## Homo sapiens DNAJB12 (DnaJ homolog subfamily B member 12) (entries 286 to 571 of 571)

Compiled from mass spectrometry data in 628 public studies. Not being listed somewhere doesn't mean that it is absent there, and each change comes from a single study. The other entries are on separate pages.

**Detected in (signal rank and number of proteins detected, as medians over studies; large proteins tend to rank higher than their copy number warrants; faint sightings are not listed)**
• H1299 cells; rank 3900 of 7500 (2 studies, 3200 to 4600)
• lymphoma cell lines; rank 4300 of 9100 (1 study)
• LM2 cells; rank 3800 of 7400 (1 study)
• iPSC-derived retinal pigment epithelium; rank 3900 of 7600 (1 study)
• MM.1S cells; rank 3600 of 6400 (4 studies, 2100 to 4300)
• leukemic stem/progenitor cells; rank 4000 of 7800 (1 study)
• primary hepatocytes; rank 3300 of 5400 (2 studies, 3200 to 3400)
• DKFZ-BT40 cells; rank 3400 of 5600 (1 study)
• SW1463 cells; rank 4200 of 8600 (1 study)
• HFFF2 cells; rank 3700 of 6700 (1 study)
• H4 cells; rank 3200 of 5100 (1 study)
• neural stem cells; rank 4200 of 8400 (2 studies, 3400 to 4900)
• dermal microvascular endothelial cells; rank 3700 of 6700 (2 studies, 3200 to 4300)
• THP-1 cells (Homo sapiens with Semliki Forest virus); rank 3200 of 4900 (1 study)
• CaOV3 cells; rank 3200 of 5000 (1 study)
• iPSC-derived cardiac cells; rank 3800 of 6800 (1 study)
• pancreatic neuroendocrine neoplasm; rank 3800 of 7000 (1 study)
• lung; rank 4500 of 9800 (2 studies, 4100 to 5000)
• mesangial cells; rank 3800 of 6800 (1 study)
• Flp-In 293 cells; rank 4000 of 7700 (1 study)
• SK-N-BE(2) cells; rank 3800 of 6800 (2 studies, 3600 to 4000)
• tumor pericytes; rank 3400 of 5600 (1 study)
• A1847 cells; rank 3100 of 4400 (1 study)
• LS174T cells; rank 3600 of 6000 (1 study)
• BJ-5ta cells; rank 3700 of 6400 (1 study)
• iPSC-derived cardiomyocytes; rank 4300 of 8500 (2 studies, 3300 to 5300)
• HAP1 cells; rank 4000 of 7100 (9 studies, middle half 2600 to 4800)
• SET-2 cells; rank 3600 of 5900 (1 study)
• SUM159PT cells; rank 3700 of 6000 (4 studies, 2900 to 4200)
• bronchial epithelial cells (Homo sapiens with Severe acute respiratory syndrome coronavirus 2); rank 3500 of 5400 (1 study)
• HUVEC-CS cells; rank 3700 of 5900 (1 study)
• NALM-6 cells; rank 4300 of 8100 (1 study)
• LM3 cells; rank 3500 of 5300 (1 study)
• astrocytes (Homo sapiens with Human immunodeficiency virus 1 with Severe acute respiratory syndrome coronavirus 2); rank 3600 of 5600 (1 study)
• T2 cells; rank 3300 of 4700 (1 study)
• MIA PaCa-2 cells; rank 3900 of 6500 (6 studies, 3200 to 4500)
• brain endothelial cells; rank 4400 of 8500 (1 study)
• iPSC-derived microglia; rank 3900 of 6700 (2 studies, 3800 to 4100)
• OPM-2 cells; rank 4400 of 8100 (1 study)
• OV81.2 cells; rank 4100 of 7200 (1 study)
• U251 cells; rank 3600 of 5400 (3 studies, 2200 to 3700)
• HEL92.1.7 cells; rank 3700 of 5800 (1 study)
• kidney cortex; rank 3800 of 6200 (1 study)
• hESC-derived organoids; rank 4100 of 7200 (1 study)
• kidney endothelial cells; rank 4500 of 8500 (1 study)
• aortic smooth muscle cells; rank 3500 of 5300 (1 study)
• cervical squamous cell carcinoma cells; rank 3900 of 6300 (1 study)
• PSN1 cells; rank 4600 of 8900 (1 study)
• hippocampus; rank 3600 of 5300 (1 study)
• bronchial epithelial cells (Homo sapiens with Severe acute respiratory syndrome-related coronavirus); rank 3600 of 5400 (1 study)
• T47D cells; rank 4100 of 6900 (1 study)
• ovarian tumor; rank 4500 of 8100 (2 studies, 3900 to 5100)
• induced hepatocytes; rank 3800 of 5900 (1 study)
• neural progenitor cells; rank 4200 of 7300 (3 studies, 3600 to 4600)
• H441 cells; rank 4300 of 7600 (3 studies, 2100 to 4500)
• astrocytes (Homo sapiens with Severe acute respiratory syndrome coronavirus 2); rank 3700 of 5600 (1 study)
• melanoma; rank 4300 of 7300 (1 study)
• HUVEC; rank 4400 of 7500 (4 studies, 4200 to 4900)
• lung endothelial cells; rank 4600 of 8500 (1 study)
• K029A cells; rank 4100 of 6600 (1 study)
• iPSC-derived dopaminergic neurons; rank 4700 of 8800 (1 study)
• bone marrow plasma cells; rank 3900 of 5900 (1 study)
• KM12C cells; rank 4200 of 6800 (1 study)
• iPSC-derived astrocytes (Homo sapiens with JC polyomavirus); rank 4400 of 7600 (1 study)
• kidney; rank 4100 of 6400 (1 study)
• esophagus; rank 3900 of 6000 (1 study)
• double-positive cells; rank 3900 of 5800 (1 study)
• neurons; rank 3900 of 5800 (1 study)
• liver endothelial cells; rank 4700 of 8400 (1 study)
• blood outgrowth endothelial cells; rank 4700 of 8300 (1 study)
• peripheral blood mononuclear cells; rank 4100 of 6300 (2 studies, 4000 to 4100)
• WM239A cells; rank 4300 of 7200 (1 study)
• RC-K8 cells; rank 4500 of 7800 (1 study)
• bone marrow mesenchymal stromal cells; rank 3900 of 5800 (1 study)
• cardiac endothelial cells; rank 4700 of 8400 (1 study)
• AGS cells; rank 4100 of 6400 (2 studies, 3400 to 4900)
• mobilized peripheral blood CD34+ cells; rank 4700 of 8300 (1 study)
• SH-SY5Y cells; rank 5000 of 9400 (4 studies, 3400 to 5200)
• astrocytes; rank 3900 of 5600 (1 study)
• COR-L24 cells; rank 4800 of 8500 (1 study)
• CD34+ hematopoietic stem/progenitor cells; rank 4300 of 7000 (1 study)
• iPSC-derived myoblasts; rank 3900 of 5700 (1 study)
• BE(2)-C cells; rank 4500 of 7400 (1 study)
• trophectoderm-like cells; rank 4900 of 8600 (1 study)
• prostate cancer organoids; rank 4400 of 7100 (1 study)
• VCaP cells; rank 4400 of 7100 (1 study)
• jejunal mucosa; rank 4200 of 6400 (1 study)
• glioblastoma cells; rank 5000 of 8700 (2 studies, 3100 to 6800)
• iPSC-derived neurons; rank 4800 of 8100 (3 studies, 4700 to 5400)
• DAOY cells; rank 4500 of 7000 (1 study)
• kidney tubular epithelial cells; rank 5100 of 9200 (1 study)
• differentiated neural progenitor cells; rank 4100 of 5900 (1 study)
• articular chondrocytes; rank 4600 of 7200 (1 study)
• induced neurons; rank 5000 of 8700 (2 studies, 5000 to 5100)
• KM12 cells; rank 4400 of 6700 (1 study)
• VL-17A cells; rank 4300 of 6100 (1 study)
• colon organoids; rank 4700 of 7500 (1 study)
• pancreas; rank 4300 of 6200 (1 study)
• iPSC-derived endothelial cells; rank 4500 of 6700 (1 study)
• lung tumor; rank 4500 of 6800 (2 studies, 4500 to 4600)
• HEK293 Flp-In cells; rank 5100 of 8400 (1 study)
• skin organoid epidermis; rank 4700 of 7100 (1 study)
• transplanted colon organoids; rank 4600 of 6700 (1 study)
• liver metastasis; rank 4700 of 7000 (1 study)
• SaOS-2 cells; rank 4700 of 7000 (1 study)
• colon goblet cells; rank 4700 of 6800 (1 study)
• iPSC-derived astrocytes; rank 4800 of 6900 (2 studies, 4700 to 4900)
• THP-1 macrophages (Homo sapiens with Vaccinia virus); rank 4900 of 7200 (1 study)
• lentoid bodies; rank 5400 of 8700 (1 study)
• SEM cells; rank 5400 of 8100 (1 study)
• iPSC-derived macrophages; rank 5700 of 9100 (1 study)
• Mast97 cells; rank 5600 of 8700 (1 study)
• iPSC-derived neuronal cells; rank 5200 of 7600 (1 study)
• colorectal tumor; rank 6100 of 10000 (1 study)
• HMy2.C1R cells; rank 5400 of 7700 (1 study)
• MAST109 cells; rank 5900 of 8700 (1 study)
• Merkel cell carcinoma xenograft tumor (Homo sapiens with Mus musculus); rank 6500 of 11000 (1 study)
• D283 Med cells; rank 6600 of 9600 (1 study)

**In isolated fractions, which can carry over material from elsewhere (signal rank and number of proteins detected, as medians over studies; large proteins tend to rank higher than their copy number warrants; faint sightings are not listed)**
• HEK293T cells, REEP5-positive ER membrane vesicles; rank 99 of 3700 (1 study)
• HEK293T cells, SEC61b-positive ER membrane vesicles; rank 84 of 1700 (1 study)
• HEK293T cells, microsomes; rank 690 of 6400 (1 study)
• SHEP21N cells, membranes; rank 560 of 3200 (1 study)
• PNT2 cells, membranes; rank 720 of 3000 (1 study)
• fibroblasts, nucleus (Homo sapiens with Murine respirovirus); rank 1100 of 6600 (1 study)
• glioblastoma cells, mitochondria-associated membranes; rank 1200 of 7500 (1 study)
• fibroblasts, organelles; rank 1100 of 6700 (1 study)
• fibroblasts, organelles (Homo sapiens with Murine respirovirus); rank 1200 of 6700 (1 study)
• Caco-2 cells, membranes; rank 750 of 2600 (1 study)
• A549 cells, early endosomes (Homo sapiens with Influenza A virus); rank 1300 of 7400 (1 study)
• fibroblasts, nucleus; rank 1300 of 6600 (1 study)
• rhabdomyosarcoma cells, membranes; rank 1200 of 4500 (1 study)
• Huh7 cells, cytoplasm; rank 1400 of 5700 (1 study)
• A549 cells, late endosomes (Homo sapiens with Influenza A virus); rank 1600 of 7200 (1 study)
• K562 cells, NP-40-soluble fraction; rank 1400 of 5400 (1 study)

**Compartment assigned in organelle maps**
• endoplasmic reticulum; Flp-In 293 cells, MRC-5 cells, fibroblasts, HFFF2 cells, U2OS cells, liver, HEK293 cells, SGBS adipocytes, THP-1 cells, CFBE41o- cells, A549 cells

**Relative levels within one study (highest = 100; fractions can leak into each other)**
• urinary tract cancer cells 100, upper aerodigestive tract cancer cell lines 95, pancreas cancer cell lines 89, esophagus cancer cell lines 81, down to haematopoietic and lymphoid cancer cell lines 40
• BT-549 cells 100, HCC1569 cells 89, HCC1187 cells 80, SK-BR-3 cells 69, down to HCC70 cells 52
• HCC38 cells 100, CAL-51 cells 66, BT-20 cells 63, MCF7 cells 62, down to MDA-MB-157 cells 46
• HCC2157 cells 100, BT-549 cells 47, SUM185PE cells 40, MDA-MB-468 cells 37, down to HCC1599 cells 31
• foreskin fibroblasts 100, induced pluripotent stem cells 64, embryoid bodies 46
• foreskin fibroblasts 100, embryonic stem cells 64, embryoid bodies 46
• MM1 cells 100, MM6 cells 93, THP-1 cells 84, Mono-Mac-6 cells 81, down to HEL92.1.7 cells 28
• SU.86.86 cells 100, KYSE-270 cells 86, TT cells 85, COR-L24 cells 31
• RPE1 cells 100, U2OS cells 99, HCT116 cells 75, HEK293T cells 57
• PH5CH hepatocytes 100, HuH-1 cells 60, HuH-6 cells 58, HLE cells 54, down to Hep3B cells 23
• BLM cells 100, NCI-H1975 cells 75, MCF7 cells 73, NCI-H2030 cells 67, down to K562 cells 30
• AsPC-1 cells 100, PANC-1 cells 78, Panc 10.05 cells 66, SW1990 cells 60, down to MIA PaCa-2 cells 24
• PH5CH-LTm cells 100, PH5CH cells 99, PH5CM-LTb1 cells 87, HuH-1 cells 60, down to Hep3B cells 23
• NOMO-1 cells 100, K562 cells 47, MOLM-16 cells 43
• fractions of HEK293T cells: REEP5-positive ER membrane vesicles 100, microsomes 11, whole 4
• fractions of HEK293T cells: SEC61b-positive ER membrane vesicles 100, microsomes 16, whole 6
• fractions of MDA-MB-231 cells: motile vesicles 100, large extracellular vesicles 47, blebbisomes 35, small extracellular vesicles 1

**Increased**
• EBV infection (2 days) vs uninfected [primary B cells isolated from human peripheral blood and cultured]: 2.3x (n=3)
• EBV infection (4 days) vs uninfected [primary B cells isolated from human peripheral blood and cultured]: 1.7x (n=3)
• EBV infection (7 days) vs uninfected [primary B cells isolated from human peripheral blood and cultured]: 1.5x (n=3)
• EBV infection (14 days) vs uninfected [primary B cells isolated from human peripheral blood and cultured]: 1.5x (n=3)
• BT-549 triple-negative breast cancer cells vs non-tumorigenic MCF-10A cells [human BT-549 breast cancer cells vs human MCF-10A breast epithelial cells]: 2.5x (n=9)
• alpha variant SARS-CoV-2 (7 days) vs not infected [human Calu-3 lung adenocarcinoma cells]: 1.3x (n=3)
• 1% O2 vs 20% O2 for 7 days [primary human coronary artery endothelial cells cultured for 7 days]: 1.5x (n=5)
• Torin plus ATR inhibitor vs Torin alone [cultured human cells (FamC set)]: 1.4x (n=4)
• STM METTL3 inhibitor vs DMSO [cultured human cells]: 1.5x (n=4)
• rosiglitazone vs solvent control [adipocytes differentiated in culture from stromal vascular fraction cells of human subcutaneous adipose tissue]: 1.9x (n=7)
• neoplastic parenchyma vs histologically healthy acinar parenchyma [microdissected parenchymal regions of pancreas from pancreatic ductal adenocarcinoma patients]: 2.4x (n=9)
• AAV5 triple transfection (72 h) vs mock transfection [human FreeStyle 293-F (HEK293) suspension cells]: 1.9x (n=3)
• chronic heat stress 39 °C for 1 day vs 37 °C, wild type [human HEK293T cells]: 1.6x (n=3)
• MG132 vs DMSO in complete medium [human HEK293T cells]: 1.8x (n=4)
• MLN4924 vs DMSO in complete medium [human HEK293T cells]: 1.8x (n=4)
• serum-free substitute vs fetal bovine serum at seeding, 1 week culture [3D spheroids of primary human hepatocytes]: 1.7x (n=4)
• HCMV infection (48 h) vs mock, in wild-type cells [human HFF-1 foreskin fibroblasts]: 2x (n=4)
• HCMV infection (72 h) vs mock, in wild-type cells [human HFF-1 foreskin fibroblasts]: 2.2x (n=4)
• HCMV infection (48 h) vs mock, in ZAP knockout cells [human HFF-1 foreskin fibroblasts]: 1.6x (n=4)
• HCMV infection (72 h) vs mock, in ZAP knockout cells [human HFF-1 foreskin fibroblasts]: 1.6x (n=4)
• day 4 of differentiation vs day 0 iPSCs [human Ff-I01 iPSCs differentiated into hepatocyte-like cells in 2D culture]: 1.6x (n=2)
• day 7 of differentiation vs day 0 iPSCs [human Ff-I01 iPSCs differentiated into hepatocyte-like cells in 2D culture]: 1.7x (n=3)
• day 9 of differentiation vs day 0 iPSCs [human Ff-I01 iPSCs differentiated into hepatocyte-like cells in 2D culture]: 1.5x (n=3)
• day 11 of differentiation vs day 0 iPSCs [human Ff-I01 iPSCs differentiated into hepatocyte-like cells in 2D culture]: 1.7x (n=3); this study has 3 more such comparisons
• apical-out suspension culture vs Matrigel culture, both in differentiation medium for 6 days [human jejunal enteroids derived from adult stem cells]: 3.3x (n=4)
• CL1-5 cell line vs CL1-0 cell line [membrane proteins from human lung adenocarcinoma cell lines]: 1.8x (n=3)
• M1 macrophages vs monocytes [monocyte-derived myeloid cells from healthy human blood donors vs monocytes from healthy human blood donors]: 2.3x (n=3)
• stimulation (anti-CD3/CD28, IL-12, IL-18, 18 h) vs IL-2 only [IL-2 expanded human MAIT cells isolated from blood and cultured]: 1.5x (n=4)
• palbociclib (7 days) vs DMSO [serum-free culture medium of human MDA-MB-231 breast cancer cells]: 1.6x (n=3)
• CAF-induced MDSC vs immature dendritic cells [monocyte-derived myeloid cells from healthy human blood donors]: 1.5x (n=3)
• VZV infection (30 h) vs uninfected [human SK-N-BE2 neuroblastoma cells]: 1.6x (n=4)
• PMA-differentiated M0 macrophages vs undifferentiated THP-1 monocytes [PMA-differentiated human THP-1 macrophages vs human THP-1 cells]: 1.6x (n=3)
• 1 nM R1881 for 14 h vs DMSO [human VCaP prostate cancer cells after 2 days in hormone-deprived medium]: 1.6x (n=3)
• 1 nM R1881 for 28 h vs DMSO [human VCaP prostate cancer cells after 2 days in hormone-deprived medium]: 1.8x (n=3)

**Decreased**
• 22Rv1 prostate cancer cells vs benign RWPE-1 cells, both in MEM [human 22Rv1 prostate cancer cells vs human RWPE-1 benign prostate epithelial cells]: 2.5x (n=3)
• thalidomide-degrader-resistant vs parental [human A1847 ovarian cancer cells]: quantified only in parental (n=4)
• doxycycline-induced EWSR1-FLI1 knockdown vs untreated [human A673 Ewing sarcoma cells with doxycycline-inducible EWSR1-FLI1 shRNA]: 1.5x (n=3)
• 3D culture vs 2D culture [human C3A hepatocellular carcinoma cells]: 1.8x (n=3)
• day 25 vs day 0 of differentiation [human cerebral organoids derived from stem cells]: 1.5x (n=4)
• day 43 vs day 0 of differentiation [human cerebral organoids derived from stem cells]: 1.8x (n=4)
• day 70 vs day 0 of differentiation [human cerebral organoids derived from stem cells]: 2x (n=4)
• day 120 vs day 0 of differentiation [human cerebral organoids derived from stem cells]: 2.1x (n=4)
• cortical organoids (IDMA medium) vs undifferentiated iPSCs [10-week cortical organoids differentiated from human induced pluripotent stem cells vs human induced pluripotent stem cells (UCLiOO017-A-1 line)]: 3.7x (n=3)
• cortical organoids (BrainPhys medium) vs undifferentiated iPSCs [10-week cortical organoids differentiated from human induced pluripotent stem cells vs human induced pluripotent stem cells (UCLiOO017-A-1 line)]: 2.9x (n=3)
• Torin vs DMSO [cultured human cells (FamC set)]: 1.7x (n=4)
• Torin vs DMSO [cultured human cells (FamB set)]: 1.4x (n=4)
• 60 days of differentiation vs undifferentiated stem cells [human neocortex-derived neuroepithelial stem cell cultures]: 2.8x (n=3)
• embryoid bodies vs iPSCs [embryoid bodies differentiated from human hi12 iPSCs vs human hi12 induced pluripotent stem cells]: 1.4x (n=3)
• embryoid body differentiation vs undifferentiated stem cells [embryoid bodies differentiated from human H9 embryonic stem cells vs human H9 embryonic stem cells]: 1.4x (n=3)
• 5 µM FRB56 vs untreated [patient-derived GNS166 glioma stem cells cultured as adherent neural stem cell cultures]: 1.6x (n=4)
• COX6B1 knockout vs wild type [human HEK293 cells]: 1.5x (n=3)
• cysteine-free medium vs complete medium (24 h) [human HEK293T cells]: 1.5x (n=4)
• miR-940 overexpression vs control pre-miR transfection [human HT-1080 fibrosarcoma cells]: 1.5x (n=4)
• ionizing radiation-induced senescence vs proliferating cells [human hTERT RPE-1 retinal pigment epithelial cells]: 1.9x (n=4)
• induced hepatocytes vs iPSCs, both control [induced hepatocytes differentiated from human iPSCs in culture vs human induced pluripotent stem cells]: 1.7x (n=5)
• day 2 vs day 0 of neuronal differentiation [H9 human embryonic stem cells differentiating into induced neurons by NGN2 induction]: 1.5x (n=2)
• day 4 vs day 0 of neuronal differentiation [H9 human embryonic stem cells differentiating into induced neurons by NGN2 induction]: 2.3x (n=2)
• day 6 vs day 0 of neuronal differentiation [H9 human embryonic stem cells differentiating into induced neurons by NGN2 induction]: 2.2x (n=2)
• day 8 vs day 0 of neuronal differentiation [H9 human embryonic stem cells differentiating into induced neurons by NGN2 induction]: 1.9x (n=2); this study has 2 more such comparisons
• day 7 of neuronal induction vs undifferentiated iPSCs [human iPSC-derived cells carrying doxycycline-inducible NGN2, cultured feeder-free]: 2.1x (n=3)
• day 14 of neuronal induction vs undifferentiated iPSCs [human iPSC-derived cells carrying doxycycline-inducible NGN2, cultured feeder-free]: 1.7x (n=3)
• iPSC 201B7 vs parental dermal fibroblasts [human induced pluripotent stem cells 201B7 vs human dermal fibroblasts HDF1388 in culture]: 1.6x (n=3)
• live pathobiont cocktail (24 h) vs no treatment [preterm infant-derived intestinal epithelial organoid monolayers]: 1.7x (n=3)
• day 60 vs day 5 of maturation, cTnC D65A mutant [human iPSC-derived cardiomyocytes]: 5.6x (n=3)
• day 3 of neuronal differentiation vs undifferentiated iPSCs [human KOLF2.1J iPSCs differentiated into neurons in culture]: 1.8x (n=5)
• day 7 of neuronal differentiation vs undifferentiated iPSCs [human KOLF2.1J iPSCs differentiated into neurons in culture]: 3.2x (n=5)
• day 10 of neuronal differentiation vs undifferentiated iPSCs [human KOLF2.1J iPSCs differentiated into neurons in culture]: 2.5x (n=5)
• day 14 of neuronal differentiation vs undifferentiated iPSCs [human KOLF2.1J iPSCs differentiated into neurons in culture]: 2.6x (n=5); this study has 2 more such comparisons
• H1N1 (MOI 5, 48 h) vs mock infection [human iPSC-derived (KOLF2.1J) neurons differentiated for 21 days]: 1.7x (n=3)
• chronic BRAF-inhibitor resistant vs parental, both DMSO-treated [human K029A melanoma cells]: 1.4x (n=3)
• differentiation day 2 (48 h) vs proliferating myoblasts (day -1) [immortalized human KM155C25 skeletal muscle satellite cells]: 1.4x (n=3)
• LNCaP prostate cancer cells vs benign RWPE-1 cells, both in MEM [human LNCaP prostate cancer cells vs human RWPE-1 benign prostate epithelial cells]: 1.6x (n=3)
• STARD7 shRNA knockdown vs control shRNA [human MCF7 breast cancer cells]: 2.1x (n=3)
• palbociclib (7 days) vs DMSO, in serum-containing medium [human MDA-MB-231 breast cancer cells]: 1.3x (n=2)
• palbociclib (7 days) vs DMSO, serum-free medium for the last 24 h [human MDA-MB-231 breast cancer cells]: 1.4x (n=3)
• dexamethasone plus spironolactone 10 µM vs solvent control [human MM1.S multiple myeloma cells]: 1.5x (n=4)
• 100 nM crenolanib vs DMSO control [human MOLM-14 acute myeloid leukemia cells]: 1.4x (n=3)
• DOT1L inhibitor plus EZH2 inhibitor vs DMSO [human OCI-Ly18 diffuse large B cell lymphoma cells]: 1.6x (n=4)
• 500 nM brequinar (7 days) vs DMSO [human PaTu-8902 pancreatic cancer cells]: 1.4x (n=3)
• 5 uM brequinar (7 days) vs DMSO [human PaTu-8902 pancreatic cancer cells]: 1.5x (n=3)
• 5 uM brequinar (24 h) vs DMSO [human PaTu-8988T pancreatic cancer cells]: 1.3x (n=3)
• PC3 prostate cancer cells vs benign RWPE-1 cells, both in MEM [human PC3 prostate cancer cells vs human RWPE-1 benign prostate epithelial cells]: 2.1x (n=3)
• STAU1 knockdown vs control [human RD embryonal rhabdomyosarcoma cells]: 1.7x (n=3)
• 2 days after wounding vs 1 day after wounding [full-thickness skin biopsies from leg wounds of healthy older adults]: 1.6x (n=14)
• 7 days after wounding vs 1 day after wounding [full-thickness skin biopsies from leg wounds of healthy older adults]: 1.3x (n=14)
• oxaliplatin vs untreated, both with OGT knockdown [human SW620 colorectal cancer cells]: 2.6x (n=3)

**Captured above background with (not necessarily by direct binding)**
• calnexin-HA pull-down vs untagged-cell pull-down, mock-infected [anti-HA pull-downs of ER-enriched post-mitochondrial fractions from human A549 cells]: 14x (n=6)
• 3xFLAG-AMBRA1 pull-down vs 3xFLAG alone [anti-FLAG pull-downs from human BT-12 atypical teratoid rhabdoid tumor cells]: 3.7x (n=5)
• 3xFLAG-AMBRA1 pull-down vs 3xFLAG alone, both with pevonedistat [anti-FLAG pull-downs from human BT-12 atypical teratoid rhabdoid tumor cells]: 2x (n=5)
• 3xFLAG-AMBRA1 pull-down vs 3xFLAG alone [anti-FLAG pull-downs from human BT-16 atypical teratoid rhabdoid tumor cells]: 3.9x (n=5)
• 3xFLAG-AMBRA1 pull-down vs 3xFLAG alone, both with pevonedistat [anti-FLAG pull-downs from human BT-16 atypical teratoid rhabdoid tumor cells]: 2.6x (n=5)
• 3xFLAG-AMBRA1 pull-down vs 3xFLAG alone [anti-FLAG pull-downs from human CHLA-266 atypical teratoid rhabdoid tumor cells]: 2.1x (n=5)
• 3xFLAG-AMBRA1 pull-down vs 3xFLAG alone, both with pevonedistat [anti-FLAG pull-downs from human CHLA-266 atypical teratoid rhabdoid tumor cells]: 3.1x (n=5)
• TurboID-KCNK3 pull-down vs YFP or empty-vector control [streptavidin pull-downs of biotinylated proteins from human cells expressing TurboID constructs]: quantified only in TurboID-KCNK3 (n=4)
• N-terminally tagged ATG13 pull-down vs HA-miniTURBO-GFP [anti-HA affinity purifications from human cells stably expressing HA-tagged constructs]: 3.5x (n=3)
• wild-type iRhom2-3xHA pull-down vs GFP control [anti-HA immunoprecipitates from human HEK293 cells stably expressing GFP or HA-tagged mouse iRhom2]: quantified only in wild-type iRhom2 (n=3)
• wild-type GCase pull-down vs empty vector control [anti-FLAG pull-downs from human Flp-In T-REx HEK293 cells inducibly expressing V5-FLAG-tagged GCase or empty vector]: 9.9x (n=2)
• E326K GCase pull-down vs empty vector control [anti-FLAG pull-downs from human Flp-In T-REx HEK293 cells inducibly expressing V5-FLAG-tagged GCase or empty vector]: 9.1x (n=2)
• L444P GCase pull-down vs empty vector control [anti-FLAG pull-downs from human Flp-In T-REx HEK293 cells inducibly expressing V5-FLAG-tagged GCase or empty vector]: 8.8x (n=2)
• wild-type GATAD1 pull-down vs non-induced control [anti-FLAG pull-downs from human Flp-In T-REx HEK-293 cells expressing BirA-FLAG-GATAD1]: 3.4x (n=3)
• GATAD1 S102D pull-down vs non-induced control [anti-FLAG pull-downs from human Flp-In T-REx HEK-293 cells expressing BirA-FLAG-GATAD1]: 2.2x (n=3)
• GATAD1 S102A pull-down vs non-induced control [anti-FLAG pull-downs from human Flp-In T-REx HEK-293 cells expressing BirA-FLAG-GATAD1]: 2.3x (n=3)
• SLC12A6 pull-down vs GFP-SH control pull-down [Strep-Tactin pull-downs from human HEK293 cells with doxycycline-induced tagged protein expression]: 8.5x (n=2)
• SLC6A8 wild-type pull-down vs GFP alone [Strep-Tactin pull-downs from human HEK293 Jump-In cells expressing Strep-HA tagged bait]: 15x (n=2)
• GFP-TRIB3 N-terminal deletion pull-down vs GFP alone [anti-GFP pull-downs from human HEK293T cells transiently expressing GFP-fusion proteins]: quantified only in TRIB3 dN (n=3)
• Af1521 beads vs empty beads, with wild-type PARP14 expressed [Af1521 macrodomain pull-downs from human HEK293T cells expressing YFP-PARP14 vs empty control-bead pull-downs from human HEK293T cells expressing YFP-PARP14]: quantified only in WT Af1521 (n=5, technical repeats)
• Af1521 beads vs empty beads, with macrodomain 1 mutant PARP14 expressed [Af1521 macrodomain pull-downs from human HEK293T cells expressing YFP-PARP14 vs empty control-bead pull-downs from human HEK293T cells expressing YFP-PARP14]: quantified only in MD1 Af1521 (n=5, technical repeats)
• PLD3-FLAG pull-down vs untagged PLD3 control [anti-FLAG pull-downs from human HEK293T cells co-expressing PLD3 and FICD]: 11x (n=3)
• Flag-p62 pull-down vs empty vector pull-down [anti-Flag pull-downs from human HEK293T cells]: quantified only in Flag-p62 (n=3)
• TurboID-TMEM120A vs TurboID-NES [streptavidin pull-downs from ER membrane fractions of human HEK293T cells treated with oleic acid]: 5.1x (n=3)
• POU5F1B-HA pull-down vs GFP control [anti-HA pull-downs from human HT29 colorectal cancer cells with doxycycline-induced transgene]: 3.8x (n=3)
• ATG7(2) pull-down vs empty vector pull-down [anti-FLAG pull-downs from human Huh7 cells]: 2.7x (n=3)
• mEGFP-SEC22B pull-down vs mEGFP alone pull-down [GFP-Trap pull-downs from lentivirally transduced human HUVECs]: 10x (n=3)
• PPP1CB-ALK pull-down vs empty vector pull-down [affinity purifications from immortalized normal human astrocytes]: 2.6x (n=3)
• D-DAM21 pull-down vs L-DAM21 pull-down [streptavidin pull-downs with biotinylated monobodies from human K562 cell lysate]: 3.1x (n=3)
• GFP-PRICKLE1 pull-down vs GFP alone [anti-GFP pull-downs from human MDA-MB-231 breast cancer cells stably expressing GFP or GFP-PRICKLE1]: quantified only in GFP-PRICKLE1 (n=2)
• GFP-WDR34 wild type pull-down vs GFP alone [GFP-Trap pull-downs from human RPE1 WDR34 knockout cells stably expressing GFP-tagged proteins]: 2.2x (n=2)
• HA-FLAG-CCNF pull-down vs HA-FLAG-TBC1D7 pull-down [anti-HA pull-downs from human SH-SY5Y cells stably expressing HA-FLAG-tagged proteins]: quantified only in CCNF bait (n=3)
• HA-NPHP4 S862N pull-down vs HA-GFP alone [anti-HA pull-downs from human SK-N-BE2 neuroblastoma cells expressing HA-tagged proteins]: quantified only in NPHP4 S862N (n=4)
• SLAP-Flag pull-down vs control pull-down [anti-Flag pull-downs from human SW620 colorectal cancer cells]: 4.2x (n=3)
• GFP-VPS4a pull-down vs GFP control pull-down [anti-GFP pull-downs from human U2OS cells]: quantified only in VPS4a bait (n=3)
• APEX2-ULK1-K46I vs APEX2 alone, both tethered to mitochondria [APEX2 proximity-labelling streptavidin pull-downs from human U2OS Flp-In T-REx cells expressing mitochondria-anchored FRB-FIS1]: 3x (n=3)

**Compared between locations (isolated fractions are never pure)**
• density fraction 7 (mitochondria-enriched EVs) vs fraction 4 (endo-lysosomal-enriched EVs) [extracellular vesicles isolated by density gradient from postmortem brain tissue of individuals with Alzheimer's disease]: 2.3x higher (n=8)
• membrane/organelle fraction vs cytosol, resting cells [Homo sapiens CD4+ T cells]: 2.7x higher (n=3)
• fibroblasts vs iPSCs [Homo sapiens]: 1.5x higher (n=3)
• foreskin fibroblasts vs H9 embryonic stem cells [Homo sapiens]: 1.6x higher (n=3)
• foreskin fibroblasts vs HS980 embryonic stem cells [Homo sapiens]: 1.5x higher (n=3)
• HCT116 vs HCT15 cells, both with BSA vehicle [Homo sapiens]: 1.6x lower (n=6)
• microsomes vs cell lysate [human HEK293T cells expressing cleavable epitope-tagged REEP5]: 2.6x higher (n=3)
• microsomes vs cell lysate [human HEK293T cells expressing cleavable epitope-tagged SEC61b]: 2.3x higher (n=3)
• HepG2 cells vs PH5CH hepatocytes [Homo sapiens]: 2.7x lower (n=3)
• HLE cells vs PH5CH hepatocytes [Homo sapiens]: 1.8x lower (n=3)
• MoVes vs small EVs [extracellular vesicles from human MDA-MB-231 breast cancer cells]: 78x higher (n=3)
• RKO cells vs iPSCs [Homo sapiens]: 1.4x higher (n=3)